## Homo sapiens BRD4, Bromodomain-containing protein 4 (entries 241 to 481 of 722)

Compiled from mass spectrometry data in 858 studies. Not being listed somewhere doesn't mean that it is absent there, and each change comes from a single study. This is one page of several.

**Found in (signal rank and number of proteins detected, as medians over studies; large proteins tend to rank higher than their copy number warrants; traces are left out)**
- patient-derived glioblastoma cells; rank 1700 of 4100 (1 study)
- SK-N-SH cells (Homo sapiens with Severe acute respiratory syndrome coronavirus 2); rank 1800 of 4600 (1 study)
- iPSC-derived astrocytes (Homo sapiens with JC polyomavirus); rank 2300 of 7600 (1 study)
- Huh7 cells; rank 2300 of 7300 (10 studies, middle half 2000 to 2700)
- foreskin fibroblasts; rank 2300 of 7200 (1 study)
- MelJuSo cells; rank 1900 of 5000 (2 studies, 1600 to 2200)
- DKFZ-BT40 cells; rank 2000 of 5600 (1 study)
- spleen; rank 1500 of 3200 (1 study)
- iPSC-derived astrocytes; rank 2200 of 6800 (3 studies, 2100 to 3600)
- U-87 MG cells; rank 2400 of 7900 (2 studies, 1800 to 3000)
- hepatocyte-like cells; rank 1500 of 3300 (1 study)
- B-ALL cells; rank 1200 of 1800 (1 study)
- metastatic pancreatic ductal adenocarcinoma tumor; rank 2300 of 7000 (1 study)
- MM.1S cells; rank 2100 of 5900 (7 studies, 930 to 3300)
- CD4+CCR6+ T cells; rank 1900 of 5000 (1 study)
- dermal microvascular endothelial cells; rank 2200 of 6700 (2 studies, 1900 to 2500)
- glioma stem cells; rank 2300 of 7000 (3 studies, 1800 to 3600)
- HPAC cells; rank 2100 of 6100 (1 study)
- SNU-C5 cells (Homo sapiens with Escherichia coli); rank 2600 of 9100 (1 study)
- bone marrow mesenchymal stem cells; rank 2300 of 7100 (1 study)
- neural stem cell spheroids; rank 1400 of 2600 (1 study)
- iPSC-derived cardioids; rank 1900 of 4600 (1 study)
- A549 cells; rank 2300 of 6900 (21 studies, middle half 1600 to 3000)
- U251 cells; rank 2200 of 6600 (2 studies, 2100 to 2400)
- CD34+ bone marrow cells; rank 1800 of 4100 (1 study)
- pancreatic neuroendocrine neoplasm; rank 2300 of 7000 (1 study)
- GP2d cells; rank 2200 of 6200 (1 study)
- H460 cells; rank 1900 of 4800 (2 studies, 1500 to 2300)
- WM239A cells; rank 2300 of 7200 (1 study)
- ventricular zone; rank 1400 of 2600 (1 study)
- A2780 cells; rank 2400 of 7300 (3 studies, 1800 to 2700)
- intermediate monocytes; rank 1800 of 4100 (1 study)
- ARPE-19 cells; rank 2200 of 6600 (2 studies, 1200 to 3200)
- mobilized peripheral blood CD34+ cells; rank 2500 of 8300 (1 study)
- Caco-2 cells (Homo sapiens with Severe acute respiratory syndrome coronavirus 2); rank 2000 of 5200 (3 studies, 2000 to 2200)
- medulloblastoma; rank 2500 of 7700 (2 studies, 2100 to 2800)
- SNU-C5 cells; rank 2500 of 8000 (1 study)
- iPSC-derived midbrain progenitor cells; rank 2300 of 6700 (1 study)
- THP-1 macrophages (Homo sapiens with Vaccinia virus); rank 2400 of 7200 (1 study)
- Huh7 cells (Homo sapiens with MERS coronavirus); rank 2300 of 6900 (1 study)
- brain endothelial cells; rank 2600 of 8500 (1 study)
- activated CD4+ T cells; rank 1700 of 3400 (1 study)
- intrahepatic cholangiocarcinoma cell lines; rank 1500 of 2700 (1 study)
- Huh7 cells (Homo sapiens with SARS coronavirus); rank 2300 of 6500 (1 study)
- SK-MEL-28 cells; rank 2400 of 7000 (2 studies, 2100 to 2700)
- U2OS cells; rank 2300 of 6400 (15 studies, middle half 1900 to 2900)
- SW480 cells; rank 2400 of 6900 (7 studies, 1900 to 3500)
- GAMG cells; rank 2400 of 7000 (2 studies, 1800 to 3000)
- MDA-MB-231 cells; rank 2000 of 5100 (27 studies, middle half 1400 to 2400)
- AML blasts; rank 2200 of 5800 (2 studies, 1700 to 2600)
- AsPC-1 cells; rank 2100 of 5300 (2 studies, 2000 to 2200)
- A549 cells (Homo sapiens with Influenza A virus); rank 2700 of 8600 (3 studies, 1200 to 3100)
- Caco-2 cells; rank 2200 of 6000 (4 studies, 1800 to 2600)
- T47D cells; rank 2200 of 5700 (4 studies, 1500 to 3400)
- MOLM-13 cells; rank 2200 of 5800 (3 studies, 1400 to 2500)
- HT-1080 cells; rank 2300 of 6200 (4 studies, 1300 to 2700)
- BJ-5ta cells; rank 2300 of 6400 (1 study)
- Ewing sarcoma cells; rank 2500 of 7300 (1 study)
- iPSC-derived dopaminergic neurons; rank 2700 of 8800 (1 study)
- LPS141 cells; rank 2400 of 6600 (1 study)
- UM-UC-3 cells; rank 1900 of 4100 (2 studies, 1800 to 1900)
- SKOV3-IP1 cells; rank 2300 of 6300 (1 study)
- lymphoma cell lines; rank 2800 of 9100 (1 study)
- neutrophils; rank 1600 of 3000 (4 studies, 810 to 1900)
- Ewing sarcoma xenograft tumors (Homo sapiens with Mus musculus); rank 2200 of 5600 (1 study)
- HFF-1 cells (Homo sapiens with Human betaherpesvirus 5); rank 2100 of 5100 (1 study)
- NCI-H1650 cells; rank 1700 of 3300 (1 study)
- breast tumor; rank 2100 of 4900 (3 studies, 1800 to 3600)
- osteoblasts; rank 2500 of 7100 (1 study)
- pancreatic cancer cells; rank 2500 of 7000 (2 studies, 1900 to 3200)
- N/TERT keratinocytes; rank 2100 of 4700 (1 study)
- NLF cells; rank 1800 of 3600 (1 study)
- MCF7 and T47D cells; rank 2600 of 7400 (1 study)
- neurons; rank 2300 of 5800 (1 study)
- HepG2 cells; rank 2500 of 6700 (17 studies, middle half 2100 to 2900)
- MRC-5 cells; rank 2300 of 5900 (1 study)
- kidney endothelial cells; rank 2800 of 8500 (1 study)
- OE33 cells; rank 2300 of 5500 (1 study)
- leukemic stem/progenitor cells; rank 2700 of 7800 (1 study)
- imBMEP-A cells; rank 1800 of 3500 (1 study)
- tonsil; rank 2200 of 5000 (1 study)
- Huh7 cells (Homo sapiens with Severe acute respiratory syndrome coronavirus 2); rank 2400 of 5900 (2 studies, 2300 to 2400)
- colon organoids; rank 2700 of 7500 (1 study)
- iPSC-derived cardiomyocyte differentiation culture; rank 2000 of 4400 (1 study)
- DKFZ-BT66 cells; rank 2300 of 5700 (1 study)
- KM12C cells; rank 2600 of 6800 (1 study)
- lung microvascular endothelial cells; rank 2100 of 4600 (1 study)
- mesenchymal stem cells; rank 2600 of 7200 (2 studies, 2500 to 2800)
- liver; rank 2400 of 5700 (6 studies, 2200 to 3600)
- AC16 cells; rank 2500 of 6500 (2 studies)
- medulloblastoma tumor; rank 2800 of 8300 (1 study)
- iPSC-derived microglia; rank 2600 of 6700 (2 studies, 1500 to 3700)
- A375R cells; rank 2400 of 5600 (1 study)
- endometrium; rank 2000 of 4000 (1 study)
- KM12SM cells; rank 2600 of 6700 (1 study)
- HK-2 cells; rank 2200 of 4600 (2 studies, 1400 to 2900)
- pericytes; rank 2600 of 6500 (1 study)
- pluripotent stem cell-derived neurons; rank 2000 of 4100 (1 study)
- SK-MEL-239 cells; rank 2200 of 4700 (1 study)
- pluripotent stem cells; rank 2400 of 5600 (1 study)
- HFF-1 cells; rank 2700 of 7200 (2 studies, 2100 to 3300)
- double-positive cells; rank 2400 of 5800 (1 study)
- H1299 cells; rank 2800 of 7300 (3 studies, 2000 to 3300)
- LS180 cells; rank 3400 of 11000 (1 study)
- lung endothelial cells; rank 3000 of 8500 (1 study)
- LX-2 cells; rank 2800 of 7300 (2 studies, 2200 to 3400)
- CD8+ T cell clones; rank 1700 of 2800 (1 study)
- OECM-1 cells; rank 2600 of 6700 (1 study)
- MCF10A cells; rank 2800 of 7200 (5 studies, 1300 to 3400)
- cortical organoids; rank 2300 of 4900 (3 studies, 2200 to 3300)
- OVSAHO cells; rank 2300 of 5000 (1 study)
- pancreatic tumor; rank 3000 of 8200 (2 studies, 2500 to 3500)
- induced hepatocytes; rank 2500 of 5900 (1 study)
- HEK293A cells; rank 2200 of 4400 (1 study)
- aortic endothelial cells; rank 3000 of 8600 (1 study)
- 2102Ep cells; rank 1900 of 3200 (1 study)
- MRC-5 cells (Homo sapiens with Simian adenovirus Y25 with Severe acute respiratory syndrome coronavirus 2); rank 2500 of 5900 (1 study)
- HPNE cells; rank 2300 of 4900 (1 study)
- CHME3 cells; rank 2000 of 3800 (1 study)
- naive pluripotent stem cells; rank 2200 of 4300 (1 study)
- IGROV1 cells; rank 2400 of 5200 (1 study)
- HPAF-II cells; rank 2300 of 4900 (1 study)
- mesangial cells; rank 2800 of 6800 (1 study)
- articular chondrocytes; rank 2800 of 7200 (1 study)
- EA.hy926 cells; rank 3000 of 7900 (2 studies, 2300 to 3600)
- liver sinusoidal endothelial cells; rank 2800 of 6800 (1 study)
- Flp-In 293 cells; rank 2900 of 7700 (1 study)
- DLD-1 cells; rank 2500 of 5600 (6 studies, 1500 to 3000)
- MNT-1 cells; rank 2500 of 5800 (2 studies, 1800 to 3300)
- BLM cells; rank 3000 of 7700 (1 study)
- CD3+ T cells; rank 1900 of 3100 (1 study)
- skin; rank 2500 of 5300 (2 studies, 2000 to 2900)
- pancreatic cancer cell lines; rank 2000 of 3500 (1 study)
- patient-derived tumoroids; rank 2800 of 6600 (1 study)
- BE(2)-C cells; rank 2500 of 5400 (2 studies, 2300 to 2800)
- PANC-1 cells; rank 2900 of 7200 (4 studies, 2000 to 3600)
- SK-MEL-2 cells; rank 2800 of 6600 (1 study)
- enteroids; rank 2700 of 6300 (1 study)
- choroid plexus organoids; rank 2700 of 6300 (1 study)
- HD-MB03 cells; rank 2300 of 4300 (2 studies, 1900 to 2600)
- HT-29 cells; rank 3100 of 8300 (4 studies, 2100 to 3400)
- low-density neutrophils; rank 2000 of 3200 (1 study)
- HPB-ALL cells; rank 2000 of 3200 (1 study)
- C-28/I2 cells; rank 2100 of 3800 (1 study)
- HCT116 cells; rank 2800 of 6700 (19 studies, middle half 2600 to 3000)
- A673 cells; rank 2700 of 5900 (2 studies, 2500 to 2900)
- A431/CCKBR cells; rank 2100 of 3500 (1 study)
- iPSC-derived podocytes; rank 2000 of 3400 (1 study)
- ovarian tumor; rank 3000 of 7300 (3 studies, 2000 to 3100)
- conventional CD4+ T cells; rank 1900 of 3000 (1 study)
- DAOY cells; rank 2700 of 5900 (2 studies, 2600 to 2800)
- kidney; rank 2800 of 6400 (1 study)
- Huh7 xenograft tumor (Homo sapiens with Mus musculus); rank 2300 of 4400 (1 study)
- liver endothelial cells; rank 3300 of 8400 (1 study)
- NCI-H2030 cells; rank 2700 of 5600 (2 studies, 2400 to 2900)
- adipose tissue mast cells; rank 1900 of 3000 (1 study)
- placental villi (Homo sapiens with Zika virus); rank 2000 of 3200 (1 study)
- H4 cells; rank 2600 of 5100 (1 study)
- pancreatic stroma; rank 2600 of 5300 (1 study)
- prostate tumor orthograft (Homo sapiens with Mus musculus); rank 1900 of 3000 (1 study)
- Calu-3 cells; rank 3100 of 7400 (2 studies, 2000 to 4200)
- IMR-32 cells; rank 2000 of 3200 (1 study)
- regulatory T cells; rank 2000 of 3100 (1 study)
- colorectal adenoma; rank 2600 of 5200 (2 studies, 2000 to 3200)
- RPTEC/TERT1 cells; rank 2300 of 4000 (1 study)
- NCI-H292 cells; rank 2800 of 6000 (1 study)
- HUVEC; rank 3200 of 7500 (4 studies, 2400 to 4300)
- cardiac endothelial cells; rank 3400 of 8400 (1 study)
- exocrine pancreas parenchyma; rank 2800 of 5900 (1 study)
- breast; rank 3000 of 6600 (2 studies, 2200 to 3700)
- blood outgrowth endothelial cells; rank 3400 of 8300 (1 study)
- UPMD2 cells; rank 2100 of 3200 (1 study)
- prostate cancer organoids; rank 3100 of 7100 (1 study)
- keratinocytes; rank 2300 of 4000 (3 studies, 1600 to 2600)
- SW1463 cells; rank 3400 of 8600 (1 study)
- germinal vesicle oocytes; rank 2900 of 6000 (1 study)
- cultured breast cell line; rank 3100 of 6900 (1 study)
- pelvis; rank 2800 of 5400 (1 study)
- epidermal keratinocytes; rank 2200 of 3400 (2 studies, 1900 to 2500)
- blastocyst; rank 2800 of 5800 (1 study)
- placental villi; rank 2100 of 3200 (1 study)
- mammary xenograft tumor (Homo sapiens with Mus musculus); rank 3400 of 8100 (1 study)
- pancreas; rank 3000 of 6300 (2 studies, 2700 to 3300)
- LNCaP cells; rank 3000 of 6300 (5 studies, 1400 to 4100)
- H1975 cells; rank 2100 of 3000 (1 study)
- aortic smooth muscle cells; rank 2800 of 5300 (1 study)
- melanoma; rank 3300 of 7400 (2 studies, 2700 to 3900)
- SCC61 cells; rank 2200 of 3300 (1 study)
- astrocytes (Homo sapiens with Human immunodeficiency virus 1 with Severe acute respiratory syndrome coronavirus 2); rank 2900 of 5600 (1 study)
- SK-N-SH cells (Homo sapiens with West Nile virus); rank 2200 of 3200 (1 study)
- THP-1 macrophages; rank 2900 of 5500 (7 studies, 1100 to 3800)
- LOUCY cells; rank 2300 of 3600 (1 study)
- 3D bone model; rank 2200 of 3300 (1 study)
- KGN cells; rank 2400 of 3800 (2 studies, 2300 to 2500)
- telencephalic organoids; rank 3000 of 5900 (1 study)
- skin-derived mast cells; rank 2500 of 4100 (1 study)
- SK-N-SH cells (Homo sapiens with Japanese encephalitis virus); rank 2200 of 3200 (1 study)
- HUVEC-CS cells; rank 3000 of 5900 (1 study)
- JSQ-3 cells; rank 2200 of 3300 (1 study)
- coronary artery smooth muscle cells; rank 2300 of 3400 (1 study)
- SK-N-SH cells; rank 2300 of 3300 (1 study)
- SW480 and SW620 cells; rank 2400 of 3700 (1 study)
- HEK293 Flp-In cells; rank 3600 of 8400 (1 study)
- brain microvascular endothelial cells; rank 2800 of 5100 (4 studies, 2800 to 3800)
- lung adenocarcinoma cells; rank 3400 of 7100 (2 studies, 1700 to 5100)
- SCaBER cells; rank 2900 of 5400 (1 study)
- tumor pericytes; rank 3000 of 5600 (1 study)
- colorectal tumor; rank 4000 of 10000 (1 study)
- colon; rank 2700 of 4400 (3 studies, 1800 to 4300)
- colorectal cancer organoids; rank 3200 of 6300 (2 studies, 2800 to 3600)
- OMM2.5 cells; rank 2300 of 3400 (1 study)
- SK-HEP-1 cells; rank 2400 of 3600 (1 study)
- LGG275 astrocytoma cells; rank 2900 of 5300 (1 study)
- SNU-387 cells; rank 3200 of 6300 (2 studies, 3000 to 3400)
- PEER cells; rank 2300 of 3400 (1 study)
- lung; rank 3500 of 7300 (4 studies, 3300 to 3900)
- HEL cells; rank 3000 of 5500 (1 study)
- iPSC-derived macrophages; rank 3500 of 7200 (2 studies, 3000 to 4000)
- head and neck squamous cell carcinoma tumor; rank 3900 of 9200 (1 study)
- cholangiocytes; rank 3500 of 7500 (1 study)
- colon cancer cells; rank 3200 of 6100 (1 study)
- astrocytes (Homo sapiens with Severe acute respiratory syndrome coronavirus 2); rank 3100 of 5600 (1 study)
- OKF6/TERT1 cells; rank 2700 of 4100 (1 study)
- RPE1 cells; rank 2800 of 4600 (3 studies, 1900 to 2900)
- SK-OV-3 cells; rank 2900 of 4800 (3 studies, 1200 to 3400)
- CCRF-CEM cells; rank 2500 of 3600 (1 study)
- coronary artery endothelial cells; rank 2900 of 4800 (2 studies, 2600 to 3200)
- pancreatic islets; rank 2800 of 4700 (3 studies, 2200 to 3700)
- Ishikawa cells; rank 3000 of 5400 (2 studies, 2700 to 3400)
- HBEC3-KT cells; rank 2800 of 4600 (1 study)
- dermal fibroblasts; rank 3300 of 6200 (4 studies, 1900 to 4400)
- 2-cell embryo; rank 3300 of 6100 (1 study)
- adrenal gland; rank 3500 of 6900 (2 studies, 2700 to 4300)
- brain organoids (Homo sapiens with Oropouche virus); rank 3100 of 5200 (1 study)
- LS174T cells; rank 3300 of 6000 (1 study)
- colon mucosa; rank 2800 of 4200 (1 study)
- ERα-CALUX cells; rank 2900 of 4700 (1 study)
- synovial membrane; rank 3600 of 7000 (1 study)
- oral squamous cell carcinoma; rank 2900 of 4600 (1 study)
- RCC4 cells; rank 3400 of 6300 (1 study)
- AGS cells; rank 3100 of 5300 (3 studies, 3000 to 3200)